Dynamin-1-like protein (DNM1L) in Equus caballus [A0A5F5PND8]

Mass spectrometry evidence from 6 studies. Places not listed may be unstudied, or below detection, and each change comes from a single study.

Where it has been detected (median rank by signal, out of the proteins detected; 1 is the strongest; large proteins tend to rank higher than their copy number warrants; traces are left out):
- left ventricle  #390 of 4500 (1 study)
- right atrium  #410 of 4800 (1 study)
- right ventricle  #420 of 4600 (1 study)
- common digital extensor tendon  #740 of 3800 (1 study)
- deep digital flexor tendon  #790 of 3900 (1 study)
- superficial digital flexor tendon  #890 of 4600 (1 study)
- myofibroblasts  #850 of 3200 (1 study)
- left atrium  #1400 of 3100 (3 studies, 440 to 2100)
- articular cartilage  #2000 of 3000 (1 study)